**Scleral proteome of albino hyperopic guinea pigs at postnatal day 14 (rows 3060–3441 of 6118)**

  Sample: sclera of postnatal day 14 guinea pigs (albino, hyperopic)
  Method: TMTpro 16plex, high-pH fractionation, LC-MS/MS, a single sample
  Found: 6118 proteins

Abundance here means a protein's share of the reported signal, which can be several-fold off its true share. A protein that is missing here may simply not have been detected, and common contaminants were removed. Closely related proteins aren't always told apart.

3060. Ube2l3 – UBIQUITIN_CONJUGAT_2 domain-containing protein	61 ppm
3061. NDRG3 – Uncharacterized protein	61 ppm
3062. LYPLAL1 – Abhydrolase_2 domain-containing protein	61 ppm
3063. ABCB7 – Uncharacterized protein	61 ppm
3064. NRBP1 – Protein kinase domain-containing protein	61 ppm
3065. PPP1R12B – Protein phosphatase 1 regulatory subunit	61 ppm
3066. TCAF1 – Peptidase M60 domain-containing protein	61 ppm
3067. TRIM3 – Uncharacterized protein	61 ppm
3068. BRD3 – Uncharacterized protein	61 ppm
3069. LSM8 – U6 snRNA-associated Sm-like protein LSm8	61 ppm
3070. ADPRHL2 – ADP-ribosylhydrolase ARH3	61 ppm
3071. TBC1D4 – Uncharacterized protein	61 ppm
3072. COL4A3BP – Collagen type IV alpha 3 binding protein	61 ppm
3073. C11orf68 – Uncharacterized protein	61 ppm
3074. TGFBR3 – ZP domain-containing protein	61 ppm
3075. NUDT2 – Nudix hydrolase domain-containing protein	61 ppm
3076. FAT4 – Uncharacterized protein	61 ppm
3077. REM1 – GTP-binding protein	61 ppm
3078. FBXO6 – Uncharacterized protein	61 ppm
3079. DCT – Dopachrome tautomerase	61 ppm
3080. NFU1 – Nfu_N domain-containing protein	60 ppm
3081. SMAD4 – Mothers against decapentaplegic homolog	60 ppm
3082. CC2D1A – Uncharacterized protein	60 ppm
3083. IGF2 – Insulin-like growth factor II	60 ppm
3084. RBM5 – Uncharacterized protein	60 ppm
3085. GGA1 – Uncharacterized protein	60 ppm
3086. ENTPD1 – Uncharacterized protein	60 ppm
3087. DNMT3A – Uncharacterized protein	60 ppm
3088. TANC1 – Tetratricopeptide repeat, ankyrin repeat and coiled-coil containing 1	60 ppm
3089. Gap43 – Uncharacterized protein	60 ppm
3090. ANP32E – Uncharacterized protein	60 ppm
3091. PPP1R8 – FHA domain-containing protein	60 ppm
3092. NCEH1 – Uncharacterized protein	60 ppm
3093. MTMR6 – Myotubularin phosphatase domain-containing protein	60 ppm
3094. YTHDF2 – YTH N6-methyladenosine RNA binding protein 2	60 ppm
3095. AFDN – Uncharacterized protein	60 ppm
3096. VPS53 – Vps53_N domain-containing protein	60 ppm
3097. SERF1A – 4F5 domain-containing protein	60 ppm
3098. PTP4A1 – TYR_PHOSPHATASE_2 domain-containing protein	60 ppm
3099. NAP1L1 – Uncharacterized protein	60 ppm
3100. SRSF6 – RRM domain-containing protein	60 ppm
3101. ZC3H4 – Zinc finger CCCH-type containing 4	60 ppm
3102. Nat1 – Uncharacterized protein	60 ppm
3103. ADD2 – Aldolase_II domain-containing protein	60 ppm
3104. SPCS1 – Uncharacterized protein	60 ppm
3105. POLR2L – Uncharacterized protein	60 ppm
3106. CNOT3 – Uncharacterized protein	59 ppm
3107. Trim47 – Uncharacterized protein	59 ppm
3108. PHACTR4 – Phosphatase and actin regulator	59 ppm
3109. ATP1B2 – Sodium/potassium-transporting ATPase subunit beta	59 ppm
3110. DNAJB2 – J domain-containing protein	59 ppm
3111. APOOL – MICOS complex subunit	59 ppm
3112. ACAD10 – Uncharacterized protein	59 ppm
3113. CDK5 – Protein kinase domain-containing protein	59 ppm
3114. TMEM120A – Uncharacterized protein	59 ppm
3115. DGAT1 – O-acyltransferase	59 ppm
3116. NPR2 – Guanylate cyclase	59 ppm
3117. EPB41L5 – FERM domain-containing protein	59 ppm
3118. FUNDC2 – Uncharacterized protein	59 ppm
3119. HCLS1 – SH3 domain-containing protein	59 ppm
3120. Krt18 – IF rod domain-containing protein	59 ppm
3121. CDC42EP1 – CRIB domain-containing protein	59 ppm
3122. FYCO1 – Uncharacterized protein	59 ppm
3123. SREK1 – Splicing regulatory glutamic acid and lysine rich protein 1	59 ppm
3124. TBC1D23 – Uncharacterized protein	59 ppm
3125. MAP2K3 – Protein kinase domain-containing protein	59 ppm
3126. FUCA2 – Alpha-L-fucosidase	59 ppm
3127. GOLGA1 – GRIP domain-containing protein	59 ppm
3128. SLC35B2 – Uncharacterized protein	59 ppm
3129. ACP2 – Uncharacterized protein	59 ppm
3130. DNAJB4 – J domain-containing protein	59 ppm
3131. NDE1 – NUDE_C domain-containing protein	59 ppm
3132. THOC7 – Uncharacterized protein	59 ppm
3133. Cwc27 – PPIase cyclophilin-type domain-containing protein	59 ppm
3134. Rtn3 – Reticulon	59 ppm
3135. UBXN6 – UBX domain-containing protein	58 ppm
3136. Babam1 – Uncharacterized protein	58 ppm
3137. JCAD – Uncharacterized protein	58 ppm
3138. Cryba4 – BetaA4-crystallin	58 ppm
3139. TSNAX – Uncharacterized protein	58 ppm
3140. SIAE – SASA domain-containing protein	58 ppm
3141. TIMM9 – zf-Tim10_DDP domain-containing protein	58 ppm
3142. PRKAG1 – Uncharacterized protein	58 ppm
3143. NAE1 – Uncharacterized protein	58 ppm
3144. CNOT9 – Uncharacterized protein	58 ppm
3145. RAB21 – RAB21, member RAS oncogene family	58 ppm
3146. ADAMTSL3 – Uncharacterized protein	58 ppm
3147. SPR – Uncharacterized protein	58 ppm
3148. ARMC8 – Uncharacterized protein	58 ppm
3149. MTOR – Serine/threonine-protein kinase mTOR	58 ppm
3150. YBX3 – CSD_1 domain-containing protein	58 ppm
3151. STAG2 – Stromal antigen 2	58 ppm
3152. EPHB2 – Uncharacterized protein	58 ppm
3153. Slc33a1 – Uncharacterized protein	58 ppm
3154. MGST3 – Uncharacterized protein	58 ppm
3155. SP1 – Uncharacterized protein	58 ppm
3156. COL6A5 – Uncharacterized protein	58 ppm
3157. SRSF5 – Uncharacterized protein	58 ppm
3158. ZC3H7A – Uncharacterized protein	58 ppm
3159. SEPT4 – Septin-type G domain-containing protein	58 ppm
3160. GTPBP4 – Nucleolar GTP-binding protein 1	58 ppm
3161. MGAT2 – Uncharacterized protein	58 ppm
3162. BRD4 – Uncharacterized protein	58 ppm
3163. MAN2C1 – Alpha-mann_mid domain-containing protein	58 ppm
3164. MYOZ2 – Uncharacterized protein	58 ppm
3165. LOC100721435 – Haptoglobin	58 ppm
3166. Rab4b – Uncharacterized protein	58 ppm
3167. Fkbp15 – Peptidylprolyl isomerase	58 ppm
3168. FGFR1 – Fibroblast growth factor receptor	58 ppm
3169. CRNKL1 – Uncharacterized protein	58 ppm
3170. PRUNE1 – DHHA2 domain-containing protein	58 ppm
3171. STK39 – Protein kinase domain-containing protein	57 ppm
3172. AQP4 – Uncharacterized protein	57 ppm
3173. DHX57 – Uncharacterized protein	57 ppm
3174. U2SURP – Uncharacterized protein	57 ppm
3175. MAP7D1 – Uncharacterized protein	57 ppm
3176. APIP – Methylthioribulose-1-phosphate dehydratase	57 ppm
3177. PRKG1 – cGMP-dependent protein kinase	57 ppm
3178. Paf1 – Uncharacterized protein	57 ppm
3179. AhR – Aryl hydrocarbon receptor	57 ppm
3180. PRKD1 – Serine/threonine-protein kinase	57 ppm
3181. LOC100723126 – Ig-like domain-containing protein	57 ppm
3182. TAX1BP3 – Tax1-binding protein 3	57 ppm
3183. Ccz1 – Uncharacterized protein	57 ppm
3184. GAMT – Guanidinoacetate N-methyltransferase	57 ppm
3185. H0VEA9 – RTC domain-containing protein	57 ppm
3186. TOR1A – Torsin	57 ppm
3187. FGF1 – Multifunctional fusion protein	57 ppm
3188. SARAF – Store-operated calcium entry associated regulatory factor	57 ppm
3189. RASA2 – Uncharacterized protein	57 ppm
3190. USP8 – Uncharacterized protein	57 ppm
3191. Mxra7 – Uncharacterized protein	57 ppm
3192. SYMPK – Uncharacterized protein	57 ppm
3193. CYP51A1 – Uncharacterized protein	57 ppm
3194. FHOD1 – Uncharacterized protein	57 ppm
3195. TATDN1 – Uncharacterized protein	56 ppm
3196. BRIX1 – BRX1, biogenesis of ribosomes	56 ppm
3197. LOC100718706 – Nudix hydrolase domain-containing protein	56 ppm
3198. LMF2 – Lipase maturation factor	56 ppm
3199. BCO1 – Uncharacterized protein	56 ppm
3200. SSR3 – Uncharacterized protein	56 ppm
3201. GCC1 – GRIP domain-containing protein	56 ppm
3202. ISCU – NifU_N domain-containing protein	56 ppm
3203. TRAPPC5 – Trafficking protein particle complex subunit 5	56 ppm
3204. DCAF7 – WD_REPEATS_REGION domain-containing protein	56 ppm
3205. ITPR3 – Uncharacterized protein	56 ppm
3206. VTI1A – t-SNARE coiled-coil homology domain-containing protein	56 ppm
3207. EIF2B1 – Uncharacterized protein	56 ppm
3208. SF3B4 – Uncharacterized protein	56 ppm
3209. LOC100733361 – Conserved oligomeric Golgi complex subunit 1	56 ppm
3210. RMDN3 – Uncharacterized protein	56 ppm
3211. TMEM173 – Stimulator of interferon genes protein	56 ppm
3212. PSMF1 – Uncharacterized protein	56 ppm
3213. SGSH – Uncharacterized protein	56 ppm
3214. METTL26 – Uncharacterized protein	56 ppm
3215. PRRX1 – Homeobox domain-containing protein	56 ppm
3216. ALG2 – Uncharacterized protein	56 ppm
3217. SCRN2 – Uncharacterized protein	55 ppm
3218. TRAPPC11 – Uncharacterized protein	55 ppm
3219. GNGT1 – Guanine nucleotide-binding protein subunit gamma	55 ppm
3220. DCTN6 – Uncharacterized protein	55 ppm
3221. HDHD2 – Uncharacterized protein	55 ppm
3222. GORASP1 – Golgi reassembly stacking protein 1	55 ppm
3223. RAB6B – Uncharacterized protein	55 ppm
3224. GJC3 – Gap junction protein	55 ppm
3225. MAVS – CARD_2 domain-containing protein	55 ppm
3226. EIF2D – Uncharacterized protein	55 ppm
3227. SNX33 – Sorting nexin	55 ppm
3228. LOC100730185 – zf-Tim10_DDP domain-containing protein	55 ppm
3229. POLR2E – Uncharacterized protein	55 ppm
3230. PAK1 – Non-specific serine/threonine protein kinase	55 ppm
3231. MAN2A1 – Alpha-mannosidase	55 ppm
3232. RNPS1 – RRM domain-containing protein	55 ppm
3233. HEXIM1 – HEXIM P-TEFb complex subunit 1	55 ppm
3234. AUP1 – CUE domain-containing protein	55 ppm
3235. FXR2 – Uncharacterized protein	55 ppm
3236. HMGCS1 – 3-hydroxy-3-methylglutaryl coenzyme A synthase	55 ppm
3237. EML1 – Uncharacterized protein	54 ppm
3238. ZC3HAV1 – Uncharacterized protein	54 ppm
3239. Glrx3 – Uncharacterized protein	54 ppm
3240. PIN4 – Peptidyl-prolyl cis-trans isomerase	54 ppm
3241. LOC100726034 – Magnesium-dependent phosphatase 1	54 ppm
3242. EIPR1 – WD_REPEATS_REGION domain-containing protein	54 ppm
3243. CHL1 – Uncharacterized protein	54 ppm
3244. RABGGTA – RabGGT_insert domain-containing protein	54 ppm
3245. EPX – Uncharacterized protein	54 ppm
3246. NAALADL2 – Uncharacterized protein	54 ppm
3247. RALB – Uncharacterized protein	54 ppm
3248. RPRD1A – CID domain-containing protein	54 ppm
3249. SYP – MARVEL domain-containing protein	54 ppm
3250. NUP54 – Nucleoporin 54	54 ppm
3251. TMCO1 – Calcium load-activated calcium channel	54 ppm
3252. COG6 – Conserved oligomeric Golgi complex subunit 6	54 ppm
3253. PPP4R2 – Uncharacterized protein	54 ppm
3254. BDH2 – Uncharacterized protein	54 ppm
3255. NPM3 – Nucleoplasmin domain-containing protein	54 ppm
3256. HSPA12B – Uncharacterized protein	54 ppm
3257. IKBKG – CCHC NOA-type domain-containing protein	54 ppm
3258. SLC27A4 – Uncharacterized protein	54 ppm
3259. SYVN1 – RING-type domain-containing protein	54 ppm
3260. LYZF4 – Lysozyme	54 ppm
3261. Rpe – Ribulose-phosphate 3-epimerase	54 ppm
3262. CHMP6 – Uncharacterized protein	54 ppm
3263. CYB5B – Cytochrome b5 heme-binding domain-containing protein	54 ppm
3264. ARVCF – Uncharacterized protein	54 ppm
3265. PAPLN – Uncharacterized protein	54 ppm
3266. BCAS1 – Uncharacterized protein	54 ppm
3267. NEMP1 – Uncharacterized protein	54 ppm
3268. RABL6 – Uncharacterized protein	54 ppm
3269. TRADD – Death domain-containing protein	54 ppm
3270. Cog8 – Uncharacterized protein	53 ppm
3271. GTF2B – Uncharacterized protein	53 ppm
3272. PCDH7 – Uncharacterized protein	53 ppm
3273. BRK1 – Uncharacterized protein	53 ppm
3274. OSBPL8 – Oxysterol-binding protein	53 ppm
3275. TECR – S5A_REDUCTASE domain-containing protein	53 ppm
3276. LOC100714630 – GB1/RHD3-type G domain-containing protein	53 ppm
3277. DCAF11 – WD_REPEATS_REGION domain-containing protein	53 ppm
3278. NBC – Anion exchange protein	53 ppm
3279. WDR48 – WD_REPEATS_REGION domain-containing protein	53 ppm
3280. RAB23 – Uncharacterized protein	53 ppm
3281. BLVRA – Biliverdin reductase A	53 ppm
3282. TBC1D10A – Rab-GAP TBC domain-containing protein	53 ppm
3283. MLPH – RabBD domain-containing protein	53 ppm
3284. BMP1 – Metalloendopeptidase	53 ppm
3285. MCM2 – DNA helicase	53 ppm
3286. PIGS – Uncharacterized protein	53 ppm
3287. Tbc1d24 – Uncharacterized protein	53 ppm
3288. NCAM2 – Uncharacterized protein	53 ppm
3289. VPS16 – Vacuolar protein sorting-associated protein 16 homolog	53 ppm
3290. ARHGEF40 – Uncharacterized protein	53 ppm
3291. VRK1 – Protein kinase domain-containing protein	53 ppm
3292. COL16A1 – Uncharacterized protein	53 ppm
3293. PTPRC – Uncharacterized protein	53 ppm
3294. DIP2C – Disco interacting protein 2 homolog C	53 ppm
3295. ABHD10 – AB hydrolase-1 domain-containing protein	52 ppm
3296. KCNAB2 – Aldo_ket_red domain-containing protein	52 ppm
3297. DNAJC7 – Uncharacterized protein	52 ppm
3298. MLYCD – Uncharacterized protein	52 ppm
3299. OSBPL1A – Oxysterol-binding protein	52 ppm
3300. DAPK3 – Protein kinase domain-containing protein	52 ppm
3301. COMMD6 – COMM domain-containing protein	52 ppm
3302. NUP88 – Uncharacterized protein	52 ppm
3303. USP4 – Ubiquitin carboxyl-terminal hydrolase	52 ppm
3304. SRPK2 – Protein kinase domain-containing protein	52 ppm
3305. Morf4l1 – MRG domain-containing protein	52 ppm
3306. LOC100735918 – NADH dehydrogenase [ubiquinone] 1 subunit C2	52 ppm
3307. PPAT – Amidophosphoribosyltransferase	52 ppm
3308. STK3 – Serine/threonine kinase 3	52 ppm
3309. RCC1 – Uncharacterized protein	52 ppm
3310. TMEM254 – Uncharacterized protein	52 ppm
3311. RGR – G_PROTEIN_RECEP_F1_2 domain-containing protein	52 ppm
3312. ACBD5 – Acyl-CoA-binding domain-containing protein 5	52 ppm
3313. FAM91A1 – Uncharacterized protein	52 ppm
3314. STAT2 – Signal transducer and activator of transcription	52 ppm
3315. Rdh10 – Uncharacterized protein	52 ppm
3316. PTPRK – Uncharacterized protein	52 ppm
3317. HMGA1 – Uncharacterized protein	52 ppm
3318. MARVELD1 – MARVEL domain-containing protein	52 ppm
3319. SPTLC2 – Aminotran_1_2 domain-containing protein	52 ppm
3320. Zfyve16 – FYVE-type domain-containing protein	52 ppm
3321. MPC2 – Mitochondrial pyruvate carrier	52 ppm
3322. AGO1 – Uncharacterized protein	52 ppm
3323. NCK2 – Cytoplasmic protein	52 ppm
3324. PREPL – Uncharacterized protein	52 ppm
3325. PTEN – Phosphatidylinositol 3,4,5-trisphosphate 3-phosphatase and dual-specificity protein phosphatase PTEN	52 ppm
3326. LAMTOR3 – Uncharacterized protein	52 ppm
3327. OAS2 – 2'-5'-oligoadenylate synthetase 2	52 ppm
3328. COG2 – Uncharacterized protein	52 ppm
3329. PDXP – Uncharacterized protein	52 ppm
3330. ZNF622 – Uncharacterized protein	52 ppm
3331. AP1S1 – AP complex subunit sigma	52 ppm
3332. TMEM9B – Uncharacterized protein	51 ppm
3333. TGFBR2 – TGF-beta receptor type-2	51 ppm
3334. WFIKKN2 – Uncharacterized protein	51 ppm
3335. VMP1 – Uncharacterized protein	51 ppm
3336. SMYD5 – SET domain-containing protein	51 ppm
3337. TUBGCP2 – Gamma-tubulin complex component	51 ppm
3338. NCSTN – Ncstrn_small domain-containing protein	51 ppm
3339. JAM2 – Junctional adhesion molecule 2	51 ppm
3340. CNN1 – Calponin	51 ppm
3341. Isy1 – Uncharacterized protein	51 ppm
3342. Casp3 – CASPASE_P20 domain-containing protein	51 ppm
3343. KIAA1143 – DUF4604 domain-containing protein	51 ppm
3344. VPS39 – CNH domain-containing protein	51 ppm
3345. RAP1A – Uncharacterized protein	51 ppm
3346. PLEKHA5 – Uncharacterized protein	51 ppm
3347. LIMS2 – LIM and senescent cell antigen-like-containing domain protein	51 ppm
3348. ABCA9 – Uncharacterized protein	51 ppm
3349. CCN3 – Uncharacterized protein	51 ppm
3350. CD248 – C-type lectin domain-containing protein	51 ppm
3351. ATXN10 – Atx10homo_assoc domain-containing protein	51 ppm
3352. TERF2IP – Uncharacterized protein	51 ppm
3353. GKAP1 – Uncharacterized protein	51 ppm
3354. Tvp23b – Golgi apparatus membrane protein TVP23 homolog	51 ppm
3355. BAX – Uncharacterized protein	51 ppm
3356. BZW2 – Basic leucine zipper and W2 domains 2	51 ppm
3357. C2CD5 – C2 domain-containing protein	50 ppm
3358. HINT1 – Histidine triad nucleotide binding protein 1	50 ppm
3359. ZNFX1 – Uncharacterized protein	50 ppm
3360. C8G – Lipocln_cytosolic_FA-bd_dom domain-containing protein	50 ppm
3361. LOC100713242 – zf-Tim10_DDP domain-containing protein	50 ppm
3362. SARDH – Uncharacterized protein	50 ppm
3363. Abcf2 – Uncharacterized protein	50 ppm
3364. PHF6 – Uncharacterized protein	50 ppm
3365. SPATS2 – Uncharacterized protein	50 ppm
3366. Acad9 – Uncharacterized protein	50 ppm
3367. UBQLN2 – Uncharacterized protein	50 ppm
3368. TREX1 – Exonuclease domain-containing protein	50 ppm
3369. KANK4 – KN motif and ankyrin repeat domains 4	50 ppm
3370. NHEJ1 – Uncharacterized protein	50 ppm
3371. RBM3 – RRM domain-containing protein	50 ppm
3372. HIP1R – Uncharacterized protein	50 ppm
3373. CSTF1 – WD_REPEATS_REGION domain-containing protein	50 ppm
3374. LOC100724525 – Alpha-amylase	50 ppm
3375. CALML3 – Uncharacterized protein	50 ppm
3376. SMNDC1 – Tudor domain-containing protein	50 ppm
3377. MYH6 – Uncharacterized protein	50 ppm
3378. ZMAT2 – U1-type domain-containing protein	50 ppm
3379. PPWD1 – Uncharacterized protein	50 ppm
3380. MVP – Uncharacterized protein	50 ppm
3381. CAMLG – Uncharacterized protein	50 ppm
3382. A0A286Y5N0 – Cytochrome b5 heme-binding domain-containing protein	50 ppm
3383. ADAMTSL5 – ADAMTS like 5	50 ppm
3384. WDR7 – Uncharacterized protein	50 ppm
3385. SRA1 – Steroid receptor RNA activator 1	50 ppm
3386. MINDY1 – MINDY_DUB domain-containing protein	50 ppm
3387. NECAP1 – DUF1681 domain-containing protein	49 ppm
3388. SDHC – Uncharacterized protein	49 ppm
3389. TBC1D13 – Rab-GAP TBC domain-containing protein	49 ppm
3390. RPTOR – WD_REPEATS_REGION domain-containing protein	49 ppm
3391. LSM2 – U6 snRNA-associated Sm-like protein LSm2	49 ppm
3392. ENG – ZP domain-containing protein	49 ppm
3393. SMAP2 – Arf-GAP domain-containing protein	49 ppm
3394. Ggct – Uncharacterized protein	49 ppm
3395. ZFPL1 – RING-type domain-containing protein	49 ppm
3396. SLC12A2 – Solute carrier family 12 member 2	49 ppm
3397. DHTKD1 – Transket_pyr domain-containing protein	49 ppm
3398. SNX30 – PX domain-containing protein	49 ppm
3399. CFDP1 – Craniofacial development protein 1	49 ppm
3400. ERGIC2 – Uncharacterized protein	49 ppm
3401. LIN7B – Protein lin-7 homolog	49 ppm
3402. SPG21 – AB hydrolase-1 domain-containing protein	49 ppm
3403. MOB2 – Uncharacterized protein	49 ppm
3404. KANK1 – ANK_REP_REGION domain-containing protein	49 ppm
3405. EMC10 – Uncharacterized protein	49 ppm
3406. DCTN5 – Uncharacterized protein	49 ppm
3407. RHBDF1 – Rhomboid domain-containing protein	49 ppm
3408. USP40 – USP domain-containing protein	49 ppm
3409. DLGAP4 – Uncharacterized protein	49 ppm
3410. STX18 – Syntaxin-18_N domain-containing protein	49 ppm
3411. PIEZO1 – Piezo-type mechanosensitive ion channel component	49 ppm
3412. ARL8A – Uncharacterized protein	49 ppm
3413. Igbp1 – Uncharacterized protein	48 ppm
3414. GAS2 – Uncharacterized protein	48 ppm
3415. LOC100717203 – Ferritin	48 ppm
3416. GLRX – Glutaredoxin domain-containing protein	48 ppm
3417. MRTO4 – Ribosome assembly factor mrt4	48 ppm
3418. LIMCH1 – Uncharacterized protein	48 ppm
3419. FYTTD1 – Uncharacterized protein	48 ppm
3420. MIOS – zinc_ribbon_16 domain-containing protein	48 ppm
3421. Snrpg – Small nuclear ribonucleoprotein G	48 ppm
3422. MCUR1 – Mitochondrial calcium uniporter regulator 1	48 ppm
3423. EXOSC2 – Uncharacterized protein	48 ppm
3424. PAFAH1B2 – SGNH_hydro domain-containing protein	48 ppm
3425. Gosr2 – Uncharacterized protein	48 ppm
3426. SRC – Tyrosine-protein kinase	48 ppm
3427. TSC22D3 – Uncharacterized protein	48 ppm
3428. FAM151B – Uncharacterized protein	48 ppm
3429. RAP2C – Uncharacterized protein	48 ppm
3430. AKAP8 – Uncharacterized protein	48 ppm
3431. IAH1 – SGNH_hydro domain-containing protein	48 ppm
3432. Trim16 – Uncharacterized protein	48 ppm
3433. RAB8B – Uncharacterized protein	48 ppm
3434. ZC3H14 – Uncharacterized protein	48 ppm
3435. PRRC2A – BAT2_N domain-containing protein	48 ppm
3436. KIF1BP – KIF-binding protein	48 ppm
3437. ZADH2 – PKS_ER domain-containing protein	48 ppm
3438. GDE1 – GP-PDE domain-containing protein	48 ppm
3439. LOC100728329 – Galectin	48 ppm
3440. RAB11FIP5 – Uncharacterized protein	48 ppm
3441. H0VH09 – HIV-1 Tat specific factor 1	48 ppm